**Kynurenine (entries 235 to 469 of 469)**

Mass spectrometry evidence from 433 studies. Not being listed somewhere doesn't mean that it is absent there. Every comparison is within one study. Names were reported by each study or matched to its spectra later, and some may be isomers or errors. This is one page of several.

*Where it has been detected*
  colon mucosa (Mus musculus); 1 study
  extraocular muscle (Mus musculus); 1 study
  CAR-T cells (Mus musculus); 1 study
  CD8 CAR-T cells (Mus musculus); 1 study
  bladder (Mus musculus); 1 study
  pancreas (Mus musculus); 1 study
  thymus (Mus musculus); 1 study
  tongue (Mus musculus); 1 study
  microglia (Mus musculus); 1 study
  stomach contents (Mus musculus); 1 study
  proximal small intestine contents (Mus musculus); 1 study
  mid small intestine contents (Mus musculus); 1 study
  distal small intestine contents (Mus musculus); 1 study
  amygdala (Mus musculus); 1 study
  bone marrow-derived macrophages (Mus musculus with Escherichia coli); 1 study
  Pfa1 cells (Mus musculus); 1 study
  extensor digitorum longus muscle (Mus musculus); 1 study
  soleus muscle (Mus musculus); 1 study
  lung tumor-derived cell lines (Mus musculus); 1 study
  MPNST cell lines (Mus musculus); 1 study
  HY15549 cells (Mus musculus); 1 study
  astrocytes (Mus musculus); 1 study
  small cell lung cancer cells (Mus musculus); 1 study
  T cells (Mus musculus); 1 study
  cortex (Mus musculus); 1 study
  hippocampus (Mus musculus); 1 study
  leaf (Nicotiana benthamiana); 1 study
  edible part (Ocimum basilicum); 1 study
  ear (Oryctolagus cuniculus); 1 study
  skeletal muscle (Oryctolagus cuniculus); 1 study
  rumen fluid (Ovis aries); 1 study
  gill (Palaemon serratus); 1 study
  gonad (Palaemon serratus); 1 study
  nervous gland (Palaemon serratus); 1 study
  muscle (Palaemon serratus); 1 study
  blood (Papio); 1 study
  edible part (Phaseolus vulgaris); 1 study
  plant tissue (Pithecellobium dulce); 1 study
  cultured cells (Porphyromonas gingivalis); 1 study
  cultured cells (Pseudo-nitzschia cuspidata); 1 study
  cultured cells (Pseudomonas sp.); 1 study
  cultured cells (Pseudomonas sp. with Bacillus subtilis); 1 study
  amniotic fluid (Rattus norvegicus); 1 study
  cecum (Rattus norvegicus); 1 study
  gastrocnemius muscle (Rattus norvegicus); 1 study
  heart (Rattus norvegicus); 1 study
  lung (Rattus norvegicus); 1 study
  brown adipose tissue (Rattus norvegicus); 1 study
  white adipose tissue (Rattus norvegicus); 1 study
  plant tissue (Rostellularia procumbens); 1 study
  fruit mesocarp (Solanum lycopersicum); 1 study
  seedling (Solanum lycopersicum); 1 study
  edible part (Solanum lycopersicum); 1 study
  french fries (Solanum tuberosum); 1 study
  tuber (Solanum tuberosum); 1 study
  edible part (Solanum tuberosum); 1 study
  edible part (Spinacia oleracea); 1 study
  cultured cells (Streptomyces clavuligerus); 1 study
  blood plasma (Tamiasciurus hudsonicus); 1 study
  several tissues (Triticum aestivum); 1 study
  flag leaf (Triticum aestivum); 1 study
  tadpole (Xenopus tropicalis); 1 study
  whole tadpole (Xenopus tropicalis); 1 study
  ocean (microbial community); 1 study
  sea surface microlayer (microbial community); 1 study
  red tide seawater (microbial community); 1 study
  sea foam (microbial community); 1 study
  open ocean surface seawater (microbial community); 1 study
  feces (microbial community with Mus musculus); 1 study
  feces (microbial community with Homo sapiens); 1 study
  coastal seawater (microbial community); 1 study
  open ocean seawater (microbial community); 1 study
  sea ice (microbial community); 1 study
  cultured cells (fungal symbiont); 1 study

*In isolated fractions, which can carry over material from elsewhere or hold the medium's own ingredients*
  culture medium (Mus musculus); 3 studies
  coastal seawater, dissolved organic matter (microbial community); 2 studies
  cultured cells, ethyl acetate extract of culture broth (Escherichia coli); 1 study
  cultured cells, culture medium (Escherichia coli); 1 study
  BeWo cells, culture medium (Homo sapiens); 1 study
  breast milk, fat fraction (Homo sapiens); 1 study
  breast milk, skim fraction (Homo sapiens); 1 study
  endometrial mesenchymal stem cells, culture medium (Homo sapiens); 1 study
  cardiac fibroblasts, culture medium (Homo sapiens); 1 study
  BT-549 cells, culture medium (Homo sapiens); 1 study
  MDA-MB-231 cells, culture medium (Homo sapiens); 1 study
  culture medium (Homo sapiens); 1 study
  SUM159PT cells, culture medium (Homo sapiens); 1 study
  CAR-T cells, culture medium (Homo sapiens); 1 study
  erythrocyte culture medium, culture medium (Homo sapiens); 1 study
  erythrocyte culture medium, culture medium (Homo sapiens with Babesia divergens); 1 study
  lymphoblastoid cell lines, culture medium (Homo sapiens); 1 study
  heart interstitial fluid, interstitial fluid (Mus musculus); 1 study
  kidney interstitial fluid, interstitial fluid (Mus musculus); 1 study
  liver interstitial fluid, interstitial fluid (Mus musculus); 1 study
  lung interstitial fluid, interstitial fluid (Mus musculus); 1 study
  mesenchymal stem cells, cytosol (Mus musculus); 1 study
  mesenchymal stem cells, mitochondria (Mus musculus); 1 study
  culture medium (Paenibacillus sp.); 1 study
  cultured cells, culture medium (Pseudo-nitzschia multiseries); 1 study
  cultured cells, culture medium (Staphylococcus aureus); 1 study
  HEC-1-A cells, culture medium (Streptococcus pyogenes with Homo sapiens); 1 study
  seawater, dissolved organic matter (microbial community); 1 study
  stromatolite barrage pool water, dissolved organic matter (microbial community); 1 study
  river water, PPL-extractable dissolved organic matter (microbial community); 1 study
  reactor water, culture medium (microbial community); 1 study

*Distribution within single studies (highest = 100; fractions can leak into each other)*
  Mus musculus: lung 100, heart 16, liver 6, kidney 3
  Mus musculus: lung interstitial fluid interstitial fluid 100, liver interstitial fluid interstitial fluid 65, heart interstitial fluid interstitial fluid 37, kidney interstitial fluid interstitial fluid 8

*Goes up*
  necrotizing soft-tissue infection vs non-infected controls, in human EDTA blood plasma: 1.7x (n=24)
  5-FU vs untreated, in tumor-bearing mice, in blood plasma of BALB/c mice: 1.7x (n=6)
  Plasmodium chabaudi infection vs uninfected, in plasma of female 129S1/SvImJ mice: 3.1x (n=6)
  Plasmodium chabaudi infection vs uninfected, in plasma of female NZO/HILtJ mice: 2.6x (n=10)
  11 Gy irradiation vs not irradiated, saline-infused, in blood plasma of mice: 2.5x (n=4)
  melioidosis vs Escherichia coli infection, in blood plasma of adult patients hospitalized with suspected infection and control participants: 1.9x (n=22)
  DCBI injury and hemorrhagic shock vs sham, 240 min after end of shock, in plasma of male Yorkshire swine: 3.3x (n=5)
  SIV infection (14 days) vs uninfected, both on ad libitum diet, in plasma of adult rhesus macaques: 2.7x (n=6)
  SIV infection (14 days) vs uninfected, both on caloric restriction, in plasma of adult rhesus macaques: 2.8x (n=6)
  Plasmodium falciparum malaria vs before infection, in serum of children: 1.8x (n=99)
  8% hypoxia for 2 days vs normoxia, in serum of mice: 2.7x (n=8)
  chronic 1% CCl4 vs olive oil control, in serum of adult mice: 2.6x (n=6)
  chronic 5% CCl4 vs olive oil control, in serum of adult mice: 2.7x (n=6)
  chronic 10% CCl4 vs olive oil control, in serum of adult mice: 3.9x (n=6)
  nitrite-containing frankfurter vs nitrite-free sausage diet, in serum of female Apc Min/+ mice: 1.6x (n=9)
  sepsis-induced indirect ARDS vs non-ARDS controls, in serum of human adults: 3.6x (n=30)
  sepsis-induced direct ARDS vs non-ARDS controls, in serum of human adults: 3.1x (n=30)
  severe COVID-19 vs SARS-CoV-2 negative, in serum of patients tested for SARS-CoV-2: 1.9x (n=15)
  cachectic vs non-cachectic C26 tumor, both on isocaloric feeding, in serum of adult male CD2F1 mice bearing C26 colon carcinoma tumors: 1.5x (n=10)
  heat-killed vs live E. coli (6 h), wild type, in bone marrow-derived macrophages differentiated in culture from mice: 2.8x (n=7)
  PTEN, TP53 and NF1 knockout vs wild type, all 4 months old, in human iPSC-derived brain organoids: 11x (n=5)
  high-fat diet (placebo water) vs chow diet, in cecal contents of C57BL/6J mice: 5.4x (n=3)
  24 h fasting vs fed, in neuron-specific Depdc5 knockout mice, in cerebral cortex of 6-9 week old mice: 2.7x (n=10)
  embryonic (E14.5) CSF vs adult female CSF, both fresh, in fresh cerebrospinal fluid of CD-1 mice vs fresh cerebrospinal fluid of adult CD-1 mice: 12x (n=4)
  embryonic (E14.5) CSF vs adult male CSF, both fresh, in fresh cerebrospinal fluid of CD-1 mice vs fresh cerebrospinal fluid of adult CD-1 mice: 24x (n=4)
  embryonic (E14.5) CSF vs adult female CSF, both frozen, in frozen cerebrospinal fluid of CD-1 mice vs frozen cerebrospinal fluid of adult CD-1 mice: 34x (n=4)
  embryonic (E14.5) CSF vs adult male CSF, both frozen, in frozen cerebrospinal fluid of CD-1 mice vs frozen cerebrospinal fluid of adult CD-1 mice: quantified only in Embryo frozen (n=4)
  11 Gy irradiation vs not irradiated, both after saline infusion, in colon of mice: 11x (n=4)
  Acod1 knockout vs wild type, both infected with Citrobacter rodentium, in colon tissue of adult Acod1-/- C57BL/6 mice vs colon tissue of adult wild-type C57BL/6 mice: 2.3x (n=5)
  histone H3 H113N mutant vs wild type, in Saccharomyces cerevisiae cells grown in synthetic complete medium: 6.9x (n=5)
  4 h methionine removal vs 0 h (methionine-supplemented), in met6 knockout Saccharomyces cerevisiae CEN.PK cells: 5.9x (n=3)
  15 h methionine removal vs 0 h (methionine-supplemented), in met6 knockout Saccharomyces cerevisiae CEN.PK cells: 7.2x (n=3)
  4 h after SAM withdrawal vs 0 h, in SAM1 SAM2 double-knockout Saccharomyces cerevisiae cells (CEN.PK): 3.9x (n=3)
  6 h after SAM withdrawal vs 0 h, in SAM1 SAM2 double-knockout Saccharomyces cerevisiae cells (CEN.PK): 6x (n=3)
  15 h after SAM withdrawal vs 0 h, in SAM1 SAM2 double-knockout Saccharomyces cerevisiae cells (CEN.PK): 6.9x (n=3)
  curcumin vs untreated, 24 h anaerobic growth in TSB, in Porphyromonas gingivalis ATCC 33277 cells grown in TSB: 6.2x (n=3)
  early stage ESCC tumour vs normal tissue, in esophageal mucosa tissue from people with or without esophageal squamous cell carcinoma: 4.4x (n=16)
  11 Gy irradiation vs not irradiated, both after iron dextran infusion, in stool of mice: 2.8x (n=5)
  high-cellulose purified diet vs low-fiber purified diet, both with anti-PD-1, in feces of female C57BL/6J mice bearing subcutaneous tumors: 1.9x (n=6)
  high temperature vs control temperature, 7 days, in flag leaves of bread wheat cultivar Sonalika: 4.8x (n=6)
  high temperature vs control temperature, 7 days, in flag leaves of stay-green bread wheat genotype: 2.9x (n=6)
  high temperature vs control temperature, 10 days, in flag leaves of stay-green bread wheat genotype: 6.4x (n=6)
  Lewis lung carcinoma tumor-bearing vs control, in gastrocnemius muscle of 4-month-old male C57BL/6J mice: 1.6x (n=4)
  KPC tumor-bearing vs saline control, aged mice, in gastrocnemius muscle of aged (78-week-old) male mice: 2.6x (n=5)
  KPC tumor-bearing vs saline control, young mice, in gastrocnemius muscle of young (8-week-old) male mice: 2.6x (n=5)
  day 1 workers vs newly emerged workers (day 0), in guts (crop removed) of Apis mellifera worker honeybees: 2.9x (n=15)
  CHCHD10 S55L mutant vs wild type at 125 days, in heart tissue of mice: 1.5x (n=6)
  CHCHD10 S55L mutant vs wild type at 225 days, in heart tissue of mice: 1.6x (n=5)
  24-month-old vs 3-month-old, in heart of male C57BL/6NCrl mice: 2x (n=7)
  TCMDC-124553 (10x IC50, 2.5 h) vs no drug, in purified 3D7 Plasmodium falciparum-infected human red blood cells: 2x (n=3)
  Dars2 knockout vs control, both Dars2 fl/fl mice given tamoxifen, in intestinal epithelial cells from the proximal small intestine of adult Dars2 fl/fl mice: 1.7x (n=8)
  IFN-gamma vs untreated, in human keratinocyte lines (BS4, HAHA, PAK) in culture: 8.1x (n=3)
  ndufs2-/- vs wild type, in whole 7-day-old zebrafish larvae: quantified only in ndufs2 mutant (n=3)
  day 1 vs day 7 after birth, in liver of C57BL/6 mice: 7.7x (n=3)
  acute 5% CCl4 vs olive oil control, in liver of mice: 1.7x (n=6)
  LPS and immune complexes for 24 h vs M0 (M-CSF only), in human macrophages differentiated in culture from CD14+ blood monocytes with M-CSF: 17x (n=3)
  IFN-gamma and LPS for 24 h vs M0 (M-CSF only), in human macrophages differentiated in culture from CD14+ blood monocytes with M-CSF: 21x (n=3)
  LPS and immune complexes for 72 h vs M0 (M-CSF only), in human macrophages differentiated in culture from CD14+ blood monocytes with M-CSF: 18x (n=3)
  IFN-gamma and LPS for 72 h vs M0 (M-CSF only), in human macrophages differentiated in culture from CD14+ blood monocytes with M-CSF: 11x (n=3)
  10 Gy irradiation vs not irradiated, after saline infusion, in red blood cells of mice: 1.9x (n=4)
  11 Gy irradiation vs not irradiated, after saline infusion, in red blood cells of mice: 2.1x (n=4)
  streptozotocin-induced hyperglycemia vs vehicle control, in retinas of postnatal day 10 C57BL/6J mice: 1.6x (n=6)
  grass-fed (pasture-finished) vs grain-fed, in longissimus dorsi muscle (ribeye) of Black Angus cattle: 1.6x (n=8)
  7 Gy irradiation vs not irradiated, both saline-infused, in spleen of mice: 1.9x (n=4)
  8 Gy irradiation vs not irradiated, both saline-infused, in spleen of mice: 1.9x (n=4)
  9 Gy irradiation vs not irradiated, both saline-infused, in spleen of mice: 2.3x (n=4)
  10 Gy irradiation vs not irradiated, both saline-infused, in spleen of mice: 2.8x (n=4); this study has 4 more such comparisons
  TDO2 overexpression vs empty vector, in conditioned culture medium of human SUM159PT breast cancer cells: 5.4x (n=3)
  radiation plus nanoparticle therapy vs radiation alone, in Gr1-positive tumor-associated myeloid cells isolated by magnetic beads from brain tumors of glioma-bearing mice: 2.1x (n=3)
  cholelithiasis with Liver-Gallbladder Damp-Heat syndrome vs healthy, in urine of adults with cholelithiasis vs urine of adults: 4.2x (n=28)
  cholelithiasis with Liver Qi Stagnation syndrome vs healthy, in urine of adults with cholelithiasis vs urine of adults: 1.9x (n=30)
  gallstone disease with Liver Qi Stagnation vs healthy, in urine of adult humans: 1.7x (n=30)
  31-day-old vs 5-day-old females, in whole adult Drosophila simulans flies: 2.8x (n=3)

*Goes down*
  doxycycline (endogenous NRF2 knockdown, full-length NRF2 rescue) vs no doxycycline, in human A549 lung cancer cells with doxycycline-inducible NRF2 shRNA and shRNA-resistant full-length NRF2: 2.5x (n=4)
  high-fat diet vs normal chow, in blood plasma of adult male C57BL/6J mice: 1.5x (n=6)
  long-chain triglyceride ketogenic diet vs control diet, in plasma of mice bearing A375 human melanoma xenografts: 1.7x (n=11)
  LCT-MCT ketogenic diet vs control diet, in plasma of mice bearing A375 human melanoma xenografts: 1.7x (n=10)
  8 weeks endurance training vs sedentary control, male rats, in blood plasma of adult male F344 rats: 2.1x (n=5)
  diabetic vs healthy, in serum of pet dogs: 1.8x (n=12)
  diabetic vs healthy, both fasted, in serum of adult dogs: 1.6x (n=15)
  diabetic vs healthy, both fed, in serum of adult dogs: 1.6x (n=12)
  diabetic vs healthy, both fasted, in serum of pet dogs: 1.9x (n=9)
  15% nitrite-free pork diet vs chow control, in serum of female Apc Min/+ mice: 1.7x (n=9)
  ad libitum vs isocaloric feeding, both non-cachectic C26, in serum of adult male CD2F1 mice bearing C26 colon carcinoma tumors: 2.4x (n=10)
  nurses aged 7-10 days vs newly emerged workers, in brains of honeybee workers: 1.9x (n=15)
  new foragers vs newly emerged workers, in brains of honeybee workers: 1.8x (n=11)
  experienced foragers vs newly emerged workers, in brains of honeybee workers: 4.6x (n=11)
  experienced foragers vs new foragers, in brains of honeybee workers: 2.2x (n=11)
  10 µM AT-0174 vs DMSO, suspension culture, in conditioned culture medium of human MDA-MB-453 cells grown in forced suspension: 2.1x (n=3)
  PP2Cm conditional knockout vs control, in L4-L5 dorsal root ganglia of adult mice injected with AAV9-Pirt: 2.9x (n=6)
  Babesia divergens infection vs uninfected, in culture supernatant of human A+ erythrocyte cultures: 6.4x (n=5)
  week 4 vs week 1 after diagnosis, in stool of people with primary Clostridioides difficile infection: 1.7x (n=36)
  5 days low serum vs standard culture, patient fibroblasts, in cultured human fibroblasts from patients: 2.1x (n=7)
  5 days low serum vs standard culture, control fibroblasts, in cultured human fibroblasts from patients: 2.6x (n=7)
  male vs female gonads, in gonads of adult male Palaemon serratus prawns vs gonads of adult female Palaemon serratus prawns: 9.6x (n=10)
  nurse workers (days 7-10) vs newly emerged workers (day 0), in guts (crop removed) of Apis mellifera worker honeybees: 2.1x (n=15)
  new foragers vs newly emerged workers (day 0), in guts (crop removed) of Apis mellifera worker honeybees: 6.9x (n=11)
  experienced foragers vs newly emerged workers (day 0), in guts (crop removed) of Apis mellifera worker honeybees: 14x (n=11)
  SNAT2 knockout (no doxycycline) vs SNAT2 re-expressed (doxycycline), in mouse HY15549 iSNAT2 KPC pancreatic cancer cells (endogenous Slc38a2 deleted, dox-inducible human SLC38A2): 2.6x (n=5)
  fragile X syndrome vs isogenic control, in human iPSC-derived forebrain excitatory neurons after 4 weeks of maturation: 6x (n=3)
  raga-1 RNAi vs empty vector RNAi, in RSP-6 overexpressing animals, in L1 larvae of Caenorhabditis elegans overexpressing RSP-6: 1.6x (n=3)
  day 28 vs day 7 after birth, in liver of C57BL/6 mice: 3.6x (n=5)
  high-fat diet vs chow diet, in liver of adult male C57BL/6 mice: 2x (n=4)
  Fasnall (1 h) vs control, in liver of adult female NSG mice: 1.8x (n=3)
  Fasnall (6 h) vs control, in liver of adult female NSG mice: 2.7x (n=3)
  Ndufs4 knockout vs wild type, in liver of male P45-50 mice after overnight fasting: 1.6x (n=19)
  10 µM AT-0174 vs DMSO, 24 h, attached, in human MDA-MB-453 breast cancer cells cultured with 13C11-tryptophan: 5.6x (n=3)
  10 µM AT-0174 vs DMSO, 24 h, suspension, in human MDA-MB-453 breast cancer cells cultured with 13C11-tryptophan: 4.2x (n=3)
  10 µM AT-0174 vs DMSO, 48 h, suspension, in human MDA-MB-453 breast cancer cells cultured with 13C11-tryptophan: 5.3x (n=3)
  10 µM 680C91 vs DMSO, 48 h, attached, in human MDA-MB-453 breast cancer cells cultured with 13C11-tryptophan: 11x (n=3); this study has 2 more such comparisons
  Exoc5 knockdown vs control, in canine MDCK kidney cells: 5.1x (n=6)
  AICAR (500 nM) vs vehicle, both in 2000 nM folic acid, in mouse erythroleukemia (MEL) cells: 2.4x (n=3)
  hypoxia vs normoxia, in bone marrow mesenchymal stem cells from mouse, commercially obtained, cultured: 1.8x (n=4)
  hypoxia vs normoxia, in mitochondrial fraction of mouse bone marrow mesenchymal stem cells, cultured: 1.6x (n=4)
  Babesia divergens infection vs uninfected, in human A+ erythrocyte cultures (pellets): 3.1x (n=3)
  SC144 vs vehicle, both in monocrotaline rats, in right ventricular free wall of adult male rats: 1.6x (n=10)
  fasting for 4 hours vs fed ad libitum, in whole Caenorhabditis elegans worms: 9.2x (n=3)
  males vs females, both 5 days old, in whole adult Drosophila melanogaster flies: 2.7x (n=3)
  males vs females, both 5 days old, in whole adult Drosophila pseudoobscura flies: 4.1x (n=3)
  males vs females, both 5 days old, in whole adult Drosophila sechellia flies: 3.1x (n=3)

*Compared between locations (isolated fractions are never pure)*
  ccRCC tumour vs adjacent normal kidney, both sampled intraoperatively in vivo, in Homo sapiens: 6.1x higher (n=5)
  kidney vs liver, in Mus musculus: 6.2x lower (n=3)
  kidney vs heart, in Mus musculus: 8.7x lower (n=8)
  kidney vs heart interstitial fluid, in Mus musculus interstitial fluid: 5.4x lower (n=8)
  liver vs heart, in Mus musculus: 3x lower (n=8)
  lung vs heart, in Mus musculus: 5.6x higher (n=7)
  lung vs heart interstitial fluid, in Mus musculus interstitial fluid: 3.7x higher (n=8)
  tumor interstitial fluid vs plasma, in Mus musculus: 4.9x lower (n=14)